## Bos taurus RIOX1 – Ribosomal oxygenase 1

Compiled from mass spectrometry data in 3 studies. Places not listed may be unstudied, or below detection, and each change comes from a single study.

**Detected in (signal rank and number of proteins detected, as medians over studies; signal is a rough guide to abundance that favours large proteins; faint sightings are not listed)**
  MDBK cells; #1200 of 3100 (1 study)
  MDBK cells (Bos taurus with Caprine alphaherpesvirus 1); #1300 of 3100 (1 study)
  blastocyst; #1200 of 2300 (1 study)
  myoblasts; #2800 of 4800 (1 study)